FI02878p (mPges2) in Drosophila melanogaster [Q9V420]

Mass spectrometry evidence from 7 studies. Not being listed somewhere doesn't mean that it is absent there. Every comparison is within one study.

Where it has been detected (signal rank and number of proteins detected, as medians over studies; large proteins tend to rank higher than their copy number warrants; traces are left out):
- head: #1500 of 3800 (1 study)
- midgut: #1200 of 2400 (1 study)
- larva: #1900 of 5000 (1 study)
- S2R+ cells: #2000 of 4200 (1 study)
- prepupa: #2800 of 6900 (1 study)
- testis: #3000 of 5700 (1 study)

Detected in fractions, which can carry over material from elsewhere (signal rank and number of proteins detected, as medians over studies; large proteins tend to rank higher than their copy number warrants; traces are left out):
- Kc167 cells, nucleus: #1000 of 3600 (1 study)
- S2 cells, lipid droplets: #1200 of 4100 (1 study)